Title: tyrp1b – Tyrosinase-related protein 1b, Danio rerio [Q6DGE4]

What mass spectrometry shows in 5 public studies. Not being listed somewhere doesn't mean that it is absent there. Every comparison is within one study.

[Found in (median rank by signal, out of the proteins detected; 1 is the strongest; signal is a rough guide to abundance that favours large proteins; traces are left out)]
embryo; rank 320 of 1500 (1 study)
eye; rank 620 of 1700 (2 studies, 180 to 1100)
larva; rank 650 of 1300 (1 study)
larval trunk; rank 2300 of 5700 (1 study)